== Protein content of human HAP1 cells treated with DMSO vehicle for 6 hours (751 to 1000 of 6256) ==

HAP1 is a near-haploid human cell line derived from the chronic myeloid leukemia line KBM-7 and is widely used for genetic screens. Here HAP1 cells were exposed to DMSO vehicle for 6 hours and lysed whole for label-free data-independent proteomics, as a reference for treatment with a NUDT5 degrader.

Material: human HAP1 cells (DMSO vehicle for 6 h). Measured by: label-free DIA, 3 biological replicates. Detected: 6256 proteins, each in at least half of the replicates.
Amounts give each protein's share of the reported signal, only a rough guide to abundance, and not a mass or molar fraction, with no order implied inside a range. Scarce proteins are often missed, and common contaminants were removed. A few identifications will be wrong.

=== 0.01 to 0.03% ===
ACACA (Acetyl-CoA carboxylase 1); ACADM (Medium-chain specific acyl-CoA dehydrogenase, mitochondrial); ACAT1 (Acetyl-CoA acetyltransferase, mitochondrial); ACIN1 (Apoptotic chromatin condensation inducer in the nucleus); ACTL6A (Actin-like protein 6A); ACTN1 (Alpha-actinin-1); ACTR1A (Alpha-centractin); AIMP1 (Aminoacyl tRNA synthase complex-interacting multifunctional protein 1); AIMP2 (Aminoacyl tRNA synthase complex-interacting multifunctional protein 2); AKR1B1 (Aldo-keto reductase family 1 member B1); ANP32E (Acidic leucine-rich nuclear phosphoprotein 32 family member E); ANXA1 (Annexin A1); AP1B1/AP2B1 (AP-1 complex subunit beta-1).
AP2S1 (AP-2 complex subunit sigma); ARPC2 (Actin-related protein 2/3 complex subunit 2); ARPC3 (Actin-related protein 2/3 complex subunit 3); ATP1B3 (Sodium/potassium-transporting ATPase subunit beta-3); ATP5F1D (ATP synthase F(1) complex subunit delta, mitochondrial); ATP6V1A (V-type proton ATPase catalytic subunit A); ATXN2 (Ataxin-2); BAG6 (Large proline-rich protein BAG6); BCLAF1 (Bcl-2-associated transcription factor 1); BLOC1S3 (Biogenesis of lysosome-related organelles complex 1 subunit 3); BLVRA (Biliverdin reductase A); BTF3L4 (Transcription factor BTF3 homolog 4); CARS1 (Cysteine--tRNA ligase, cytoplasmic).
CBR1 (Carbonyl reductase [NADPH] 1); CBX3 (Chromobox protein homolog 3); CCDC124 (Coiled-coil domain-containing protein 124); CD276 (CD276 antigen); CD63 (CD63 antigen); CDC123 (Translation initiation factor eIF2 assembly protein); CDC42 (Cell division control protein 42 homolog); CELF1 (CUGBP Elav-like family member 1); CHD4 (Chromodomain-helicase-DNA-binding protein 4); CHORDC1 (Cysteine and histidine-rich domain-containing protein 1); CIAPIN1 (Anamorsin); CKAP5 (Cytoskeleton-associated protein 5); CLINT1 (Clathrin interactor 1).
CLNS1A (Methylosome subunit pICln); CLUH (Clustered mitochondria protein homolog); CMBL (Carboxymethylenebutenolidase homolog); CMPK1 (UMP-CMP kinase); COPB2 (Coatomer subunit beta'); COPE (Coatomer subunit epsilon); COPS2 (COP9 signalosome complex subunit 2); CRKL (Crk-like protein); CSK (Tyrosine-protein kinase CSK); CTH (Cystathionine gamma-lyase); CTTN (Src substrate cortactin); CYB5B (Cytochrome b5 type B); DCTN2 (Dynactin subunit 2).
DDX18 (ATP-dependent RNA helicase DDX18); DDX39A (ATP-dependent RNA helicase DDX39A); DKC1 (H/ACA ribonucleoprotein complex subunit DKC1); DLD (Dihydrolipoyl dehydrogenase, mitochondrial); DNAJA3 (DnaJ homolog subfamily A member 3, mitochondrial); DNAJC2 (DnaJ homolog subfamily C member 2); DNAJC7 (DnaJ homolog subfamily C member 7); DOCK7 (Dedicator of cytokinesis protein 7); DTD1 (D-aminoacyl-tRNA deacylase 1); ECHS1 (Enoyl-CoA hydratase, mitochondrial); ECI1 (Enoyl-CoA delta isomerase 1, mitochondrial); EIF1B/EIF1 (Eukaryotic translation initiation factor 1b); EIF2A (Eukaryotic translation initiation factor 2A).
EIF3I (Eukaryotic translation initiation factor 3 subunit I); EIF3J (Eukaryotic translation initiation factor 3 subunit J); EIF3L (Eukaryotic translation initiation factor 3 subunit L); EIF5B (Eukaryotic translation initiation factor 5B); EMC6 (ER membrane protein complex subunit 6); EMD (Emerin); ERP44 (Endoplasmic reticulum resident protein 44); ESYT2 (Extended synaptotagmin-2); FLNB (Filamin-B); G6PD (Glucose-6-phosphate 1-dehydrogenase); GCLC (Glutamate--cysteine ligase catalytic subunit); GCN1 (Stalled ribosome sensor GCN1); GDI1 (Rab GDP dissociation inhibitor alpha).
GET3 (ATPase GET3); GLOD4 (Glyoxalase domain-containing protein 4); GNAI2 (Guanine nucleotide-binding protein G(i) subunit alpha-2); GPX1 (Glutathione peroxidase 1); GRB2 (Growth factor receptor-bound protein 2); GRPEL1 (GrpE protein homolog 1, mitochondrial); GSPT1/GSPT2 (Eukaryotic peptide chain release factor GTP-binding subunit ERF3A); GSS (Glutathione synthetase); GTPBP4 (GTP-binding protein 4); HDAC1 (Histone deacetylase 1); HDLBP (Vigilin); HM13 (Signal peptide peptidase); HNRNPUL2 (Heterogeneous nuclear ribonucleoprotein U-like protein 2).
HSD17B12 (Very-long-chain 3-oxoacyl-CoA reductase); HSD17B4 (Peroxisomal multifunctional enzyme type 2); HSP90AB4P (Putative heat shock protein HSP 90-beta 4); HYOU1 (Hypoxia up-regulated protein 1); IPO4 (Importin-4); IQGAP1 (Ras GTPase-activating-like protein IQGAP1); KIF5B/KIF5C/KIF5A (Kinesin-1 heavy chain); KPNA4/KPNA3 (Importin subunit alpha-3); LAMC1 (Laminin subunit gamma-1); LAMP2 (Lysosome-associated membrane glycoprotein 2); LARP4B (La-related protein 4B); LBR (Delta(14)-sterol reductase LBR); LONP1 (Lon protease homolog, mitochondrial).
LRRC40 (Leucine-rich repeat-containing protein 40); LRRC47 (Leucine-rich repeat-containing protein 47); LSM12 (Protein LSM12); LSM6 (U6 snRNA-associated Sm-like protein LSm6); LSM7 (U6 snRNA-associated Sm-like protein LSm7); LTA4H (Leukotriene A-4 hydrolase); MAP1B (Microtubule-associated protein 1B); MAP2K2/MAP2K1 (Dual specificity mitogen-activated protein kinase kinase 2); MAPK4/MAPK6/MAPK3/… (Mitogen-activated protein kinase 4); MARCKSL1 (MARCKS-related protein); MAVS (Mitochondrial antiviral-signaling protein); MGST2 (Microsomal glutathione S-transferase 2); MRI1 (Methylthioribose-1-phosphate isomerase).
MT-ATP6 (ATP synthase F(0) complex subunit a); MTA2 (Metastasis-associated protein MTA2); MTDH (Protein LYRIC); MTHFD2 (Bifunctional methylenetetrahydrofolate dehydrogenase/cyclohydrolase, mitochondrial); MYG1 (MYG1 exonuclease); MYL6 (Myosin light polypeptide 6); NAA11/NAA10 (N-alpha-acetyltransferase 11); NANS (N-acetylneuraminate-9-phosphate synthase); NAPA (Alpha-soluble NSF attachment protein); NDUFA4 (Cytochrome c oxidase subunit NDUFA4); NDUFAF2 (NADH dehydrogenase [ubiquinone] 1 alpha subcomplex assembly factor 2); NDUFS3 (NADH dehydrogenase [ubiquinone] iron-sulfur protein 3, mitochondrial); NDUFV2 (NADH dehydrogenase [ubiquinone] flavoprotein 2, mitochondrial).
NECAP2 (Adaptin ear-binding coat-associated protein 2); NFXL1 (NF-X1-type zinc finger protein NFXL1); NIPSNAP1 (Protein NipSnap homolog 1); NNT (NAD(P) transhydrogenase, mitochondrial); NSDHL (Sterol-4-alpha-carboxylate 3-dehydrogenase, decarboxylating); NTMT1 (N-terminal Xaa-Pro-Lys N-methyltransferase 1); NUP155 (Nuclear pore complex protein Nup155); OAT (Ornithine aminotransferase, mitochondrial); OXR1 (Oxidation resistance protein 1); PAFAH1B3 (Platelet-activating factor acetylhydrolase IB subunit alpha1); PAK2 (Serine/threonine-protein kinase PAK 2); PBDC1 (Protein PBDC1); PCMT1 (Protein-L-isoaspartate(D-aspartate) O-methyltransferase).
PDCD6IP (Programmed cell death 6-interacting protein); PDRG1 (p53 and DNA damage-regulated protein 1); PEG10 (Retrotransposon-derived protein PEG10); PES1 (Pescadillo homolog); PGP (Glycerol-3-phosphate phosphatase); PHF5A (PHD finger-like domain-containing protein 5A); PHF6 (PHD finger protein 6); PITPNB (Phosphatidylinositol transfer protein beta isoform); PLK1 (Serine/threonine-protein kinase PLK1); POR (NADPH--cytochrome P450 reductase); PPAT (Amidophosphoribosyltransferase); PPID (Peptidyl-prolyl cis-trans isomerase D); PPM1G (Protein phosphatase 1G).
PPP1R14B (Protein phosphatase 1 regulatory subunit 14B); PPP2R2A (Serine/threonine-protein phosphatase 2A 55 kDa regulatory subunit B alpha isoform); PQBP1 (Polyglutamine-binding protein 1); PSMB3 (Proteasome subunit beta type-3); PSMC6 (26S proteasome regulatory subunit 10B); PSMD12 (26S proteasome non-ATPase regulatory subunit 12); PSMD2 (26S proteasome non-ATPase regulatory subunit 2); PSMD4 (26S proteasome non-ATPase regulatory subunit 4); PSMD6 (26S proteasome non-ATPase regulatory subunit 6); PSME3 (Proteasome activator complex subunit 3); PSPC1 (Paraspeckle component 1); QARS1 (Glutamine--tRNA ligase); RAB13 (Ras-related protein Rab-13).
RAB14 (Ras-related protein Rab-14); RABL6 (Rab-like protein 6); RAD18 (E3 ubiquitin-protein ligase RAD18); RARS1 (Arginine--tRNA ligase, cytoplasmic); RBM3 (RNA-binding protein 3); RCN1 (Reticulocalbin-1); RIDA (2-iminobutanoate/2-iminopropanoate deaminase); RPA2 (Replication protein A 32 kDa subunit); RPL22L1 (Ribosomal protein eL22-like); RPL36AL (Ribosomal protein eL42-like); RRM1 (Ribonucleoside-diphosphate reductase large subunit); SAE1 (SUMO-activating enzyme subunit 1); SAR1A (Small COPII coat GTPase SAR1A).
SBDS (Ribosome maturation protein SBDS); SEC31A (Protein transport protein Sec31A); SEC61A1/SEC61A2 (Protein transport protein Sec61 subunit alpha isoform 1); SEPTIN9 (Septin-9); SF3A3 (Splicing factor 3A subunit 3); SF3B6 (Splicing factor 3B subunit 6); SH3BGRL (Adapter SH3BGRL); SKIC8 (Superkiller complex protein 8); SLC16A1 (Monocarboxylate transporter 1); SLC25A4 (ADP/ATP translocase 1); SLIRP (SRA stem-loop-interacting RNA-binding protein, mitochondrial); SMAP (Small acidic protein); SMS (Spermine synthase).
SMU1 (WD40 repeat-containing protein SMU1); SNX12 (Sorting nexin-12); SNX3 (Sorting nexin-3); SORD (Sorbitol dehydrogenase); SPCS2 (Signal peptidase complex subunit 2); SPRYD7 (SPRY domain-containing protein 7); SPTAN1 (Spectrin alpha chain, non-erythrocytic 1); SPTBN1 (Spectrin beta chain, non-erythrocytic 1); SRI (Sorcin); SRSF10 (Serine/arginine-rich splicing factor 10); SRSF11 (Serine/arginine-rich splicing factor 11); STRBP (Spermatid perinuclear RNA-binding protein); STRN (Striatin).
TACC3 (Transforming acidic coiled-coil-containing protein 3); TARDBP (TAR DNA-binding protein 43); TBCD (Tubulin-specific chaperone D); TCOF1 (Treacle protein); TECR (Very-long-chain enoyl-CoA reductase); TFAM (Transcription factor A, mitochondrial); TFG (Protein TFG); TIMM44 (Mitochondrial import inner membrane translocase subunit TIM44); TMA7 (Translation machinery-associated protein 7); TMED9 (Transmembrane emp24 domain-containing protein 9); TMEM97 (Sigma intracellular receptor 2); TNPO1 (Transportin-1); TOMM20 (Mitochondrial import receptor subunit TOM20 homolog).
TOMM34 (Mitochondrial import receptor subunit TOM34); TOP2B (DNA topoisomerase 2-beta); TPD52L2 (Tumor protein D54); TPM1 (Tropomyosin alpha-1 chain); TSN (Translin); TSPO (Translocator protein); TTLL12 (Tubulin--tyrosine ligase-like protein 12); TUT4 (Terminal uridylyltransferase 4); TXNDC12 (Thioredoxin domain-containing protein 12); U2SURP (U2 snRNP-associated SURP motif-containing protein); UBA2 (SUMO-activating enzyme subunit 2); UBE2M (NEDD8-conjugating enzyme Ubc12); UFM1 (Ubiquitin-fold modifier 1).
UPF1 (Regulator of nonsense transcripts 1); UQCRQ (Cytochrome b-c1 complex subunit 8); UROD (Uroporphyrinogen decarboxylase); USP7 (Ubiquitin carboxyl-terminal hydrolase 7); USP9X/USP9Y (Ubiquitin carboxyl-terminal hydrolase 9X); VBP1 (Prefoldin subunit 3); VPS29 (Vacuolar protein sorting-associated protein 29); VPS35 (Vacuolar protein sorting-associated protein 35); VPS4B (Vacuolar protein sorting-associated protein 4B); VTA1 (Vacuolar protein sorting-associated protein VTA1 homolog); WDR12 (Ribosome biogenesis protein WDR12); WNK1 (Serine/threonine-protein kinase WNK1); XRN2 (5'-3' exoribonuclease 2).
YARS2 (Tyrosine--tRNA ligase, mitochondrial); YBX3 (Y-box-binding protein 3); ZMPSTE24 (CAAX prenyl protease 1 homolog).